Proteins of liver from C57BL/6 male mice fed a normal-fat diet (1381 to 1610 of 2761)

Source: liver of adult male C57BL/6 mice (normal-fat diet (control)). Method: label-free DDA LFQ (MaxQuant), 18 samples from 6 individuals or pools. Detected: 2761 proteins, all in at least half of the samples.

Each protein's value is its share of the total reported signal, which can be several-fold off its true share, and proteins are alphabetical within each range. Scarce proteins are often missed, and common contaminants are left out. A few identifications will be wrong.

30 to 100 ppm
{"gene": "Abcc3", "name": "ATP-binding cassette sub-family C member 3"}
{"gene": "Abcf1", "name": "ATP-binding cassette sub-family F member 1"}
{"gene": "Abhd11", "name": "sn-1-specific diacylglycerol lipase ABHD11"}
{"gene": "Acp1", "name": "Low molecular weight phosphotyrosine protein phosphatase"}
{"gene": "Acsf3", "name": "Malonate--CoA ligase ACSF3, mitochondrial"}
{"gene": "Afdn", "name": "Afadin"}
{"gene": "Ahcyl1", "name": "S-adenosylhomocysteine hydrolase-like protein 1"}
{"gene": "Alcam", "name": "CD166 antigen"}
{"gene": "Alyref/Alyref2", "name": "THO complex subunit 4"}
{"gene": "Ap2a1", "name": "AP-2 complex subunit alpha-1"}
{"gene": "Ap3d1", "name": "AP-3 complex subunit delta-1"}
{"gene": "Atp13a1", "name": "Endoplasmic reticulum transmembrane helix translocase"}
{"gene": "Atp6v1b2", "name": "V-type proton ATPase subunit B, brain isoform"}
{"gene": "Atp6v1e1", "name": "V-type proton ATPase subunit E 1"}
{"gene": "Bcl2l13", "name": "Bcl-2-like protein 13"}
{"gene": "Btf3", "name": "Transcription factor BTF3"}
{"gene": "Bzw1", "name": "eIF5-mimic protein 2"}
{"gene": "Capn1", "name": "Calpain-1 catalytic subunit"}
{"gene": "Capn2", "name": "Calpain-2 catalytic subunit"}
{"gene": "Capns1", "name": "Calpain small subunit 1"}
{"gene": "Ccs", "name": "Copper chaperone for superoxide dismutase"}
{"gene": "Cd81", "name": "CD81 antigen"}
{"gene": "Ceacam1", "name": "Cell adhesion molecule CEACAM1"}
{"gene": "Ces2g", "name": "Carboxylic ester hydrolase"}
{"gene": "Cfh", "name": "Complement factor H"}
{"gene": "Clta", "name": "Clathrin light chain A"}
{"gene": "Cltb", "name": "Clathrin light chain B"}
{"gene": "Cnbp", "name": "CCHC-type zinc finger nucleic acid binding protein"}
{"gene": "Cnn3", "name": "Calponin-3"}
{"gene": "Cops5", "name": "COP9 signalosome complex subunit 5"}
{"gene": "Cops6", "name": "COP9 signalosome complex subunit 6"}
{"gene": "Cops8", "name": "COP9 signalosome complex subunit 8"}
{"gene": "Coq6", "name": "Ubiquinone biosynthesis monooxygenase COQ6, mitochondrial"}
{"gene": "Coro1c", "name": "Coronin-1C"}
{"gene": "Cox6a1", "name": "Cytochrome c oxidase subunit 6A1, mitochondrial"}
{"gene": "Cox7a2", "name": "Cytochrome c oxidase subunit 7A2, mitochondrial"}
{"gene": "Crat", "name": "Carnitine O-acetyltransferase"}
{"gene": "Cryl1", "name": "Lambda-crystallin homolog"}
{"gene": "Csde1", "name": "Cold shock domain-containing protein E1"}
{"gene": "Csnk2a1", "name": "Casein kinase II subunit alpha"}
{"gene": "Ctsc", "name": "Dipeptidyl peptidase 1"}
{"gene": "Ctsl", "name": "Procathepsin L"}
{"gene": "Dazap1", "name": "DAZ-associated protein 1"}
{"gene": "Dhcr24", "name": "Delta(24)-sterol reductase"}
{"gene": "Dhrs7", "name": "Dehydrogenase/reductase SDR family member 7"}
{"gene": "Dhrs7b", "name": "Dehydrogenase/reductase SDR family member 7B"}
{"gene": "Dpp7", "name": "Dipeptidyl peptidase 2"}
{"gene": "Dusp3", "name": "Dual specificity protein phosphatase 3"}
{"gene": "Dynll2/Dynll1", "name": "Dynein light chain 2, cytoplasmic"}
{"gene": "Eea1", "name": "Early endosome antigen 1"}
{"gene": "Eif1/Eif1b", "name": "Eukaryotic translation initiation factor 1"}
{"gene": "Eif2a", "name": "Eukaryotic translation initiation factor 2A"}
{"gene": "Eif3g", "name": "Eukaryotic translation initiation factor 3 subunit G"}
{"gene": "Eif3k", "name": "Eukaryotic translation initiation factor 3 subunit K"}
{"gene": "Eif4e", "name": "Eukaryotic translation initiation factor 4E"}
{"gene": "Elovl5", "name": "Very long chain fatty acid elongase 5"}
{"gene": "Eml2", "name": "Echinoderm microtubule-associated protein-like 2"}
{"gene": "Erp29", "name": "Endoplasmic reticulum resident protein 29"}
{"gene": "Fads1", "name": "Acyl-CoA (8-3)-desaturase"}
{"gene": "Fads2", "name": "Acyl-CoA 6-desaturase"}
{"gene": "Fkbp1a", "name": "Peptidyl-prolyl cis-trans isomerase FKBP1A"}
{"gene": "Flot2", "name": "Flotillin-2"}
{"gene": "Galt", "name": "Galactose-1-phosphate uridylyltransferase"}
{"gene": "Ggcx", "name": "Vitamin K-dependent gamma-carboxylase"}
{"gene": "Glrx", "name": "Glutaredoxin-1"}
{"gene": "Glrx5", "name": "Glutaredoxin-related protein 5, mitochondrial"}
{"gene": "Gmppb", "name": "Mannose-1-phosphate guanylyltransferase catalytic subunit beta"}
{"gene": "Gorasp2", "name": "Golgi reassembly-stacking protein 2"}
{"gene": "Gpld1", "name": "Phosphatidylinositol-glycan-specific phospholipase D"}
{"gene": "Grpel1", "name": "GrpE protein homolog 1, mitochondrial"}
{"gene": "H2ac20/Hist2h2aa1", "name": "Histone H2A type 2-C"}
{"gene": "Hsd17b7", "name": "3-keto-steroid reductase/17-beta-hydroxysteroid dehydrogenase 7"}
{"gene": "Hspa1a/Hspa1b", "name": "Heat shock 70 kDa protein 1A"}
{"gene": "Idh3g", "name": "Isocitrate dehydrogenase [NAD] subunit gamma 1, mitochondrial"}
{"gene": "Ifi47", "name": "GTP-binding protein"}
{"gene": "Ipo7", "name": "Importin-7"}
{"gene": "Itih4", "name": "Inter alpha-trypsin inhibitor, heavy chain 4"}
{"gene": "Lhpp", "name": "Phospholysine phosphohistidine inorganic pyrophosphate phosphatase"}
{"gene": "Lpcat3", "name": "Lysophospholipid acyltransferase 5"}
{"gene": "Lrpap1", "name": "Alpha-2-macroglobulin receptor-associated protein"}
{"gene": "Lss", "name": "Lanosterol synthase"}
{"gene": "Lyplal1", "name": "Lysophospholipase-like protein 1"}
{"gene": "Macrod1", "name": "ADP-ribose glycohydrolase MACROD1"}
{"gene": "Manba", "name": "Beta-mannosidase"}
{"gene": "Mpdu1", "name": "Mannose-P-dolichol utilization defect 1 protein"}
{"gene": "Mrpl15", "name": "Large ribosomal subunit protein uL15m"}
{"gene": "Mybbp1a", "name": "Myb-binding protein 1A"}
{"gene": "Mydgf", "name": "Myeloid-derived growth factor"}
{"gene": "Myh14", "name": "Myosin-14"}
{"gene": "Mylk", "name": "Myosin light chain kinase, smooth muscle"}
{"gene": "Nat2", "name": "Arylamine N-acetyltransferase 2"}
{"gene": "Ncln", "name": "BOS complex subunit NCLN"}
{"gene": "Ndufa5", "name": "NADH dehydrogenase [ubiquinone] 1 alpha subcomplex subunit 5"}
{"gene": "Ndufb1", "name": "NADH dehydrogenase [ubiquinone] 1 beta subcomplex subunit 1"}
{"gene": "Ndufb8", "name": "NADH dehydrogenase [ubiquinone] 1 beta subcomplex subunit 8, mitochondrial"}
{"gene": "Nedd4", "name": "E3 ubiquitin-protein ligase NEDD4"}
{"gene": "Nme1", "name": "Nucleoside diphosphate kinase A"}
{"gene": "Nploc4", "name": "Nuclear protein localization protein 4 homolog"}
{"gene": "Nsf", "name": "Vesicle-fusing ATPase"}
{"gene": "Nt5c", "name": "5'(3')-deoxyribonucleotidase, cytosolic type"}
{"gene": "Pabpc4", "name": "Polyadenylate-binding protein"}
{"gene": "Pafah2", "name": "Platelet-activating factor acetylhydrolase 2, cytoplasmic"}
{"gene": "Pdhx", "name": "Pyruvate dehydrogenase protein X component, mitochondrial"}
{"gene": "Pex14", "name": "Peroxisomal membrane protein PEX14"}
{"gene": "Pex5", "name": "Peroxisomal targeting signal 1 receptor"}
{"gene": "Pgp", "name": "Glycerol-3-phosphate phosphatase"}
{"gene": "Phpt1", "name": "14 kDa phosphohistidine phosphatase"}
{"gene": "Phyhd1", "name": "Phytanoyl-CoA dioxygenase domain-containing protein 1"}
{"gene": "Ppif", "name": "Peptidyl-prolyl cis-trans isomerase F, mitochondrial"}
{"gene": "Ppp1r7", "name": "Protein phosphatase 1 regulatory subunit 7"}
{"gene": "Ppp6c", "name": "Serine/threonine-protein phosphatase 6 catalytic subunit"}
{"gene": "Prpf19", "name": "Pre-mRNA-processing factor 19"}
{"gene": "Ranbp1", "name": "Ran-specific GTPase-activating protein"}
{"gene": "Rbbp9", "name": "Serine hydrolase RBBP9"}
{"gene": "Rpl29", "name": "Large ribosomal subunit protein eL29"}
{"gene": "Rps15", "name": "Small ribosomal subunit protein uS19"}
{"gene": "S100a1", "name": "Protein S100-A1"}
{"gene": "Sar1a", "name": "Small COPII coat GTPase SAR1A"}
{"gene": "Sbds", "name": "Ribosome maturation protein SBDS"}
{"gene": "Sec11a", "name": "Signal peptidase complex catalytic subunit SEC11A"}
{"gene": "Selenoo", "name": "Protein adenylyltransferase SelO, mitochondrial"}
{"gene": "Serpina1b", "name": "Alpha-1-antitrypsin 1-2"}
{"gene": "Slc22a30", "name": "Solute carrier family 22, member 30"}
{"gene": "Slc26a1", "name": "Sulfate anion transporter 1"}
{"gene": "Slc37a4", "name": "Solute carrier family 37 (Glucose-6-phosphate transporter), member 4"}
{"gene": "Snrpa", "name": "U1 small nuclear ribonucleoprotein A"}
{"gene": "Snx3", "name": "Sorting nexin-3"}
{"gene": "Soat2", "name": "Sterol O-acyltransferase 2"}
{"gene": "Sorbs2", "name": "Sorbin and SH3 domain-containing protein 2"}
{"gene": "Spcs2", "name": "Signal peptidase complex subunit 2"}
{"gene": "Srm", "name": "Spermidine synthase"}
{"gene": "Srpra", "name": "Signal recognition particle receptor subunit alpha"}
{"gene": "Srsf7", "name": "Serine/arginine-rich splicing factor 7"}
{"gene": "Ssbp1", "name": "Single-stranded DNA-binding protein, mitochondrial"}
{"gene": "Stab2", "name": "Stabilin-2"}
{"gene": "Sts", "name": "Steryl-sulfatase"}
{"gene": "Stt3b", "name": "Dolichyl-diphosphooligosaccharide--protein glycosyltransferase subunit STT3B"}
{"gene": "Sult1b1", "name": "Sulfotransferase 1B1"}
{"gene": "Taco1", "name": "Translational activator of cytochrome c oxidase 1"}
{"gene": "Tagln2", "name": "Transgelin-2"}
{"gene": "Tjp1", "name": "Tight junction protein 1"}
{"gene": "Tm7sf2", "name": "Delta(14)-sterol reductase TM7SF2"}
{"gene": "Tmed4", "name": "Transmembrane emp24 domain-containing protein 4"}
{"gene": "Tomm40", "name": "Mitochondrial import receptor subunit TOM40 homolog"}
{"gene": "Tpr", "name": "Nucleoprotein TPR"}
{"gene": "Tra2b", "name": "Transformer-2 protein homolog beta"}
{"gene": "Tsn", "name": "Translin"}
{"gene": "Txn2", "name": "Thioredoxin, mitochondrial"}
{"gene": "Ube2v2/Ube2v1", "name": "Ubiquitin-conjugating enzyme E2 variant 2"}
{"gene": "Ubr4", "name": "E3 ubiquitin-protein ligase UBR4"}
{"gene": "Uchl3/Uchl4", "name": "Ubiquitin carboxyl-terminal hydrolase isozyme L3"}
{"gene": "Umps", "name": "Uridine 5'-monophosphate synthase"}
{"gene": "Vat1", "name": "Synaptic vesicle membrane protein VAT-1 homolog"}

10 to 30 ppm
{"gene": "Acot2", "name": "Acyl-coenzyme A thioesterase 2, mitochondrial"}
{"gene": "Adss2", "name": "Adenylosuccinate synthetase isozyme 2"}
{"gene": "Aimp1", "name": "Aminoacyl tRNA synthase complex-interacting multifunctional protein 1"}
{"gene": "Ambp", "name": "Protein AMBP"}
{"gene": "Ap3b1", "name": "AP-3 complex subunit beta-1"}
{"gene": "Arl1", "name": "ADP-ribosylation factor-like protein 1"}
{"gene": "Arl6ip1", "name": "ADP-ribosylation factor-like protein 6-interacting protein 1"}
{"gene": "Arpc5", "name": "Actin-related protein 2/3 complex subunit 5"}
{"gene": "Atp5me", "name": "ATP synthase F(0) complex subunit e, mitochondrial"}
{"gene": "C8g", "name": "Complement component C8 gamma chain"}
{"gene": "Capza1", "name": "F-actin-capping protein subunit alpha-1"}
{"gene": "Carhsp1", "name": "Calcium-regulated heat stable protein 1"}
{"gene": "Cbx3", "name": "Chromobox protein homolog 3"}
{"gene": "Chp1", "name": "Calcineurin B homologous protein 1"}
{"gene": "Clint1", "name": "Clathrin interactor 1"}
{"gene": "Coq3", "name": "Ubiquinone biosynthesis O-methyltransferase, mitochondrial"}
{"gene": "Coq5", "name": "2-methoxy-6-polyprenyl-1,4-benzoquinol methylase, mitochondrial"}
{"gene": "Coro7", "name": "Coronin-7"}
{"gene": "Crip2", "name": "Cysteine-rich protein 2"}
{"gene": "Cyfip1", "name": "Cytoplasmic FMR1-interacting protein 1"}
{"gene": "Dap3", "name": "Small ribosomal subunit protein mS29"}
{"gene": "Ddx6", "name": "Probable ATP-dependent RNA helicase DDX6"}
{"gene": "Derl1", "name": "Derlin-1"}
{"gene": "Des", "name": "Desmin"}
{"gene": "Dkc1", "name": "H/ACA ribonucleoprotein complex subunit DKC1"}
{"gene": "Dnah3", "name": "Dynein axonemal heavy chain 3"}
{"gene": "Ecpas", "name": "Proteasome adapter and scaffold protein ECM29"}
{"gene": "Eif3h", "name": "Eukaryotic translation initiation factor 3 subunit H"}
{"gene": "Eif5b", "name": "Eukaryotic translation initiation factor 5B"}
{"gene": "Ergic1", "name": "Endoplasmic reticulum-Golgi intermediate compartment protein 1"}
{"gene": "Faf2", "name": "FAS-associated factor 2"}
{"gene": "Fkbp8", "name": "Peptidyl-prolyl cis-trans isomerase FKBP8"}
{"gene": "Fus", "name": "RNA-binding protein FUS"}
{"gene": "Gimap4", "name": "GTPase IMAP family member 4"}
{"gene": "Gnai3", "name": "Guanine nucleotide-binding protein G(i) subunit alpha-3"}
{"gene": "Gps1", "name": "COP9 signalosome complex subunit 1"}
{"gene": "Hm13", "name": "Signal peptide peptidase"}
{"gene": "Htatip2", "name": "Protein HTATIP2"}
{"gene": "Impdh2", "name": "Inosine-5'-monophosphate dehydrogenase 2"}
{"gene": "Ipo5", "name": "Importin-5"}
{"gene": "Itih2", "name": "Inter-alpha-trypsin inhibitor heavy chain H2"}
{"gene": "M6pr", "name": "Cation-dependent mannose-6-phosphate receptor"}
{"gene": "Mat2a", "name": "S-adenosylmethionine synthase isoform type-2"}
{"gene": "Mat2b", "name": "Methionine adenosyltransferase 2 subunit beta"}
{"gene": "Mbl2", "name": "Mannose-binding protein C"}
{"gene": "Mcfd2", "name": "Multiple coagulation factor deficiency protein 2 homolog"}
{"gene": "Mrps27", "name": "Small ribosomal subunit protein mS27"}
{"gene": "Mtatp6", "name": "ATP synthase F(0) complex subunit a"}
{"gene": "Nags", "name": "N-acetylglutamate synthase, mitochondrial"}
{"gene": "Ndufb2", "name": "NADH dehydrogenase [ubiquinone] 1 beta subcomplex subunit 2, mitochondrial"}
{"gene": "Pafah1b1", "name": "Platelet-activating factor acetylhydrolase IB subunit beta"}
{"gene": "Pigr", "name": "Polymeric immunoglobulin receptor"}
{"gene": "Plaa", "name": "Phospholipase A-2-activating protein"}
{"gene": "Pxmp4", "name": "Peroxisomal membrane protein 4"}
{"gene": "Rab8a/Rab8b", "name": "Ras-related protein Rab-8A"}
{"gene": "Rabggta", "name": "Geranylgeranyl transferase type-2 subunit alpha"}
{"gene": "Rbbp4", "name": "Histone-binding protein RBBP4"}
{"gene": "Rbmx", "name": "RNA-binding motif protein, X chromosome"}
{"gene": "Samhd1", "name": "Deoxynucleoside triphosphate triphosphohydrolase SAMHD1"}
{"gene": "Serpinb1a", "name": "Leukocyte elastase inhibitor A"}
{"gene": "Serpinb6", "name": "Serpin B6"}
{"gene": "Sf3a1", "name": "Splicing factor 3A subunit 1"}
{"gene": "Slc67a1", "name": "Solute carrier family 22 member 18"}
{"gene": "Snrpd2", "name": "Small nuclear ribonucleoprotein Sm D2"}
{"gene": "Spcs1", "name": "Signal peptidase complex subunit 1"}
{"gene": "Spryd4", "name": "SPRY domain-containing protein 4"}
{"gene": "Sri", "name": "Sorcin"}
{"gene": "Srp19", "name": "Signal recognition particle 19 kDa protein"}
{"gene": "Stim1", "name": "Stromal interaction molecule 1"}
{"gene": "Thrap3", "name": "Thyroid hormone receptor-associated protein 3"}
{"gene": "Tmed5", "name": "Transmembrane emp24 domain-containing protein 5"}
{"gene": "Tnpo1", "name": "Transportin-1"}
{"gene": "Txndc17", "name": "Thioredoxin domain-containing protein 17"}
{"gene": "Ufc1", "name": "Ubiquitin-fold modifier-conjugating enzyme 1"}
{"gene": "Uqcc1", "name": "Ubiquinol-cytochrome c reductase complex assembly factor 1"}
{"gene": "Vta1", "name": "Vacuolar protein sorting-associated protein VTA1 homolog"}
{"gene": "Xpo7", "name": "Exportin-7"}